Title: Serum proteome of uninfected male DBA/2 mice, direct digestion

Serum was collected by cardiac puncture from uninfected adult male DBA/2 mice, which serve as controls in a Plasmodium berghei ANKA model of malaria-associated acute respiratory distress syndrome (ARDS). The serum was digested directly, without any depletion of abundant proteins, and analysed by label-free mass spectrometry.

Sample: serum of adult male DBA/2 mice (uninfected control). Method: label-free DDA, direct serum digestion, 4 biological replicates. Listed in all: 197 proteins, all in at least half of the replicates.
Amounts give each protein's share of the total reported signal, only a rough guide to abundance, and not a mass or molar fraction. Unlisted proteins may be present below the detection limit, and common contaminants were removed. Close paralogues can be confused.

Alb (Albumin): 430000 ppm; Pzp (Pregnancy zone protein): 92000 ppm; Tf (Serotransferrin): 86000 ppm; Apoa1 (Apolipoprotein A-I): 58000 ppm; Serpina3k (Serine protease inhibitor A3K): 56000 ppm; Mug1 (Murinoglobulin-1): 37000 ppm; Serpina1b (Alpha-1-antitrypsin 1-2): 24000 ppm; C3 (Complement C3): 20000 ppm; Hpx (Hemopexin): 19000 ppm; Ttr (Transthyretin): 12000 ppm; Ces1c (Carboxylesterase 1C): 9400 ppm; Ahsg (Alpha-2-HS-glycoprotein): 8700 ppm; Gc (Vitamin D-binding protein): 8300 ppm; Hba (Hemoglobin subunit alpha): 8100 ppm; Plg (Plasminogen): 7800 ppm; Apoa4 (Apolipoprotein A-IV): 7100 ppm; Kng1 (Kininogen-1): 6700 ppm; Hbb-b2 (Hemoglobin subunit beta-2): 6600 ppm; Hbb-b1 (Hemoglobin subunit beta-1): 6400 ppm; Apoa2 (Apolipoprotein A-II): 5500 ppm; Cp (Ceruloplasmin): 5100 ppm; Ighm (Immunoglobulin heavy constant mu): 4200 ppm; Apoh (Beta-2-glycoprotein 1): 4000 ppm; Cfh (Complement factor H): 3400 ppm.
Serpina1a (Alpha-1-antitrypsin 1-1): 3400 ppm; Apob (Apolipoprotein B-100): 3200 ppm; Fn1 (Fibronectin): 2700 ppm; F2 (Prothrombin): 2700 ppm; Apoc3 (Apolipoprotein C-III): 2500 ppm; C4b (Complement C4-B): 2400 ppm; Itih4 (Inter alpha-trypsin inhibitor, heavy chain 4): 2400 ppm; Vtn (Vitronectin): 2300 ppm; Clu (Clusterin): 2000 ppm; Gsn (Gelsolin): 1900 ppm; Apoe (Apolipoprotein E): 1900 ppm; C1s1 (Complement C1s-1 subcomponent): 1900 ppm; Serpinc1 (Antithrombin-III): 1800 ppm; Mup2 (Major urinary protein 2): 1500 ppm; H2-Q10 (H-2 class I histocompatibility antigen, Q10 alpha chain): 1500 ppm; C4bpa (C4b-binding protein): 1500 ppm; Inhca (Inhibitor of carbonic anhydrase): 1500 ppm; Afm (Afamin): 1400 ppm; Itih2 (Inter-alpha-trypsin inhibitor heavy chain H2): 1400 ppm; Serpinf2 (Alpha-2-antiplasmin): 1300 ppm; Cfb (Complement factor B): 1100 ppm; C1ra (Complement C1r-A subcomponent): 1000 ppm; Cpn2 (Carboxypeptidase N subunit 2): 990 ppm; Cfi (Complement factor I): 960 ppm.
Gpld1 (Phosphatidylinositol-glycan-specific phospholipase D): 930 ppm; C8b (Complement component C8 beta chain): 930 ppm; Orm1 (Alpha-1-acid glycoprotein 1): 880 ppm; Serping1 (Plasma protease C1 inhibitor): 810 ppm; Hp (Haptoglobin): 810 ppm; Fetub (Fetuin-B): 760 ppm; Itih1 (Inter-alpha-trypsin inhibitor heavy chain H1): 760 ppm; Ambp (Protein AMBP): 750 ppm; Saa4 (Serum amyloid A-4 protein): 740 ppm; Ighg1 (Ig gamma-1 chain C region, membrane-bound form): 670 ppm; Klkb1 (Plasma kallikrein): 640 ppm; B2m (Beta-2-microglobulin): 630 ppm; Itih3 (Inter-alpha-trypsin inhibitor heavy chain H3): 600 ppm; Apcs (Serum amyloid P-component): 600 ppm; Qsox1 (Sulfhydryl oxidase 1): 580 ppm; Serpina6 (Corticosteroid-binding globulin): 570 ppm; Azgp1 (Zinc-alpha-2-glycoprotein): 540 ppm; Pon1 (Serum paraoxonase/arylesterase 1): 530 ppm; Pglyrp2 (N-acetylmuramoyl-L-alanine amidase): 530 ppm; C8g (Complement component C8 gamma chain): 510 ppm; Ldhb (L-lactate dehydrogenase B chain): 500 ppm; Hrg (Histidine-rich glycoprotein): 490 ppm; C9 (Complement component C9): 480 ppm; Thbs1 (Thrombospondin-1): 460 ppm.
C8a (Complement component C8 alpha chain): 430 ppm; F10 (Coagulation factor X): 420 ppm; Lifr (Leukemia inhibitory factor receptor): 380 ppm; Igkc (Immunoglobulin kappa constant): 380 ppm; Serpina1d (Alpha-1-antitrypsin 1-4): 380 ppm; Gapdh (Glyceraldehyde-3-phosphate dehydrogenase): 360 ppm; Rbp4 (Retinol-binding protein 4): 350 ppm; Cfd (Complement factor D): 350 ppm; Cd5l (CD5 antigen-like): 350 ppm; Serpind1 (Heparin cofactor 2): 340 ppm; Fabp3 (Fatty acid-binding protein, heart): 330 ppm; Serpina3n (Serine protease inhibitor A3N): 330 ppm; P03987 (Ig gamma-3 chain C region): 330 ppm; Apoc1 (Apolipoprotein C-I): 290 ppm; Apoc4 (Apolipoprotein C-IV): 250 ppm; Mup17 (Major urinary protein 17): 230 ppm; Cpn1 (Carboxypeptidase N catalytic chain): 220 ppm; Gpx3 (Glutathione peroxidase 3): 220 ppm; Il1rap (Interleukin-1 receptor accessory protein): 210 ppm; Cfp (Properdin): 210 ppm; P01807 (Ig heavy chain V region X44): 190 ppm; Apoc2 (Apolipoprotein C-II): 180 ppm; Actb (Actin, cytoplasmic 1): 180 ppm; F12 (Coagulation factor XII): 170 ppm.
Ighg2a (Immunoglobulin heavy constant gamma 2A): 170 ppm; Apom (Apolipoprotein M): 170 ppm; Pf4 (Platelet factor 4): 160 ppm; Apod (Apolipoprotein D): 160 ppm; Serpina10 (Protein Z-dependent protease inhibitor): 150 ppm; Mbl2 (Mannose-binding protein C): 130 ppm; P01631 (Ig kappa chain V-II region 26-10): 130 ppm; Agt (Angiotensinogen): 120 ppm; P01843 (Ig lambda-1 chain C region): 100 ppm; C2 (Complement C2): 100 ppm; Lum (Lumican): 100 ppm; Lcat (Phosphatidylcholine-sterol acyltransferase): 99 ppm; C1qa (Complement C1q subcomponent subunit A): 89 ppm; F13b (Coagulation factor XIII B chain): 89 ppm; Igfals (Insulin-like growth factor-binding protein complex acid labile subunit): 87 ppm; Ighg2b (Immunoglobulin heavy constant gamma 2B): 86 ppm; Selenop (Selenoprotein P): 83 ppm; Mbl1 (Mannose-binding protein A): 79 ppm; Mb (Myoglobin): 79 ppm; C1qb (Complement C1q subcomponent subunit B): 75 ppm; Jchain (Immunoglobulin J chain): 73 ppm; Hgfac (Hepatocyte growth factor activator serine protease): 72 ppm; Fgg (Fibrinogen gamma chain): 71 ppm; Proz (Vitamin K-dependent protein Z): 61 ppm.
P06330 (Ig heavy chain V region AC38 205.12): 61 ppm; Cpb2 (Carboxypeptidase B2): 59 ppm; Masp1 (Mannan-binding lectin serine protease 1): 55 ppm; P01878 (Ig alpha chain C region): 47 ppm; Ca2 (Carbonic anhydrase 2): 46 ppm; Spp2 (Secreted phosphoprotein 24): 44 ppm; P01786 (Ig heavy chain V region MOPC 47A): 43 ppm; Ces1 (Liver carboxylesterase 1): 42 ppm; C1qc (Complement C1q subcomponent subunit C): 40 ppm; Serpina3m (Serine protease inhibitor A3M): 38 ppm; P01670 (Ig kappa chain V-III region PC 6684): 37 ppm; Serpina1c (Alpha-1-antitrypsin 1-3): 32 ppm; Crp (C-reactive protein): 31 ppm; Pltp (Phospholipid transfer protein): 30 ppm; Pla2g7 (Platelet-activating factor acetylhydrolase): 28 ppm; Gp1ba (Platelet glycoprotein Ib alpha chain): 26 ppm; Igkv12-41 (Immunoglobulin kappa chain variable 12-41): 25 ppm; Ctsb (Cathepsin B): 22 ppm; Fbln1 (Fibulin-1): 21 ppm; Csf1r (Macrophage colony-stimulating factor 1 receptor): 21 ppm; P10404 (MLV-related proviral Env polyprotein): 21 ppm; F5 (Coagulation factor V): 18 ppm; Habp2 (Factor VII-activating protease): 18 ppm; Grn (Progranulin): 16 ppm.
Cpq (Carboxypeptidase Q): 15 ppm; Prdx2 (Peroxiredoxin-2): 15 ppm; P01723 (Ig lambda-1 chain V region): 13 ppm; P01803 (Ig heavy chain V region AMPC1): 13 ppm; P01655 (Ig kappa chain V-III region PC 7132): 13 ppm; P01638 (Ig kappa chain V-V region L6): 12 ppm; P01646 (Ig kappa chain V-V region HP 123E6): 12 ppm; Igkv9-120 (Immunoglobulin kappa chain variable 9-120): 12 ppm; Psap (Prosaposin): 12 ppm; Sparcl1 (SPARC-like protein 1): 12 ppm; Saa1 (Serum amyloid A-1 protein): 12 ppm; Fcn1 (Ficolin-1): 11 ppm; A2m (Alpha-2-macroglobulin-P): 9.6 ppm; Amy1 (Alpha-amylase 1): 9.2 ppm; Fga (Fibrinogen alpha chain): 8.8 ppm; P01660 (Ig kappa chain V-III region PC 3741/TEPC 111): 8.2 ppm; Hspa8 (Heat shock cognate 71 kDa protein): 7.9 ppm; Lbp (Lipopolysaccharide-binding protein): 7.5 ppm; Thbs4 (Thrombospondin-4): 7.5 ppm; Aldoa (Fructose-bisphosphate aldolase A): 7.3 ppm; Pkm (Pyruvate kinase PKM): 6.8 ppm; P01797 (Ig heavy chain V-III region U61): 6.6 ppm; P01663 (Ig kappa chain V-III region PC 4050): 5 ppm; Ldha (L-lactate dehydrogenase A chain): 5 ppm, seen in 3 of 4.
H2-Q8 (H-2 class I histocompatibility antigen, Q8 alpha chain): 4.7 ppm; Ckm (Creatine kinase M-type): 4.7 ppm, seen in 3 of 4; Ctsz (Cathepsin Z): 4.4 ppm; Serpina7 (Thyroxine-binding globulin): 4.1 ppm, seen in 3 of 4; P01665 (Ig kappa chain V-III region PC 7043): 3.9 ppm; Fgb (Fibrinogen beta chain): 3.7 ppm, seen in 3 of 4; Masp2 (Mannan-binding lectin serine protease 2): 3.4 ppm; Mdh1 (Malate dehydrogenase, cytoplasmic): 3.4 ppm; Saa2 (Serum amyloid A-2 protein): 3.4 ppm, seen in 3 of 4; P01750 (Ig heavy chain V region 102): 3.3 ppm; Efemp1 (EGF-containing fibulin-like extracellular matrix protein 1): 3.3 ppm; Cycs (Cytochrome c, somatic): 3.1 ppm; Acta1 (Actin, alpha skeletal muscle): 3 ppm, seen in 3 of 4; Ywhaz (14-3-3 protein zeta/delta): 2.9 ppm; H2-K1 (H-2 class I histocompatibility antigen, K-D alpha chain): 2.8 ppm; Ighv3-6 (Ig heavy chain V region 3-6): 2.6 ppm; Mug2 (Murinoglobulin-2): 2.3 ppm; Ca3 (Carbonic anhydrase 3): 2.1 ppm, seen in 3 of 4; Blvrb (Flavin reductase (NADPH)): 2 ppm, seen in 2 of 4; Orm2 (Alpha-1-acid glycoprotein 2): 2 ppm, seen in 3 of 4; Prg4 (Proteoglycan 4): 1.8 ppm, seen in 3 of 4; Tpi1 (Triosephosphate isomerase): 1.4 ppm, seen in 2 of 4; Nme2 (Nucleoside diphosphate kinase B): 1.2 ppm, seen in 2 of 4; Lcn2 (Neutrophil gelatinase-associated lipocalin): 0.97 ppm, seen in 2 of 4.
Coro1a (Coronin-1A): 0.47 ppm, seen in 3 of 4; Saa3 (Serum amyloid A-3 protein): 0.38 ppm, seen in 2 of 4; Slc4a1 (Band 3 anion transport protein): 0.22 ppm, seen in 2 of 4; Serpina3g (Serine protease inhibitor A3G): 0.21 ppm; Tkt (Transketolase): 0.12 ppm, seen in 2 of 4.

Albumin, serotransferrin, pregnancy zone protein, murinoglobulin-1 and serine protease inhibitors lead the list, as expected for mouse serum, where pregnancy zone protein and murinoglobulins are the main alpha-2-macroglobulin-type inhibitors. Major urinary proteins are detected because male mouse liver secretes them into the blood. Hemoglobin chains probably reflect some red-cell lysis during blood collection.